# Glycine max A0A0R0G869 Pyruvate dehydrogenase E1 component subunit beta

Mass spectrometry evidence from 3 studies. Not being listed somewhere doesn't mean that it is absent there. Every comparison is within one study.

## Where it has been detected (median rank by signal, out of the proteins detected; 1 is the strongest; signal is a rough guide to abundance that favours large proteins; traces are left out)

- leaf  no. 440 of 1800 (1 study)
- alternative protein food  no. 920 of 4300 (1 study)
- seed  no. 1400 of 3500 (1 study)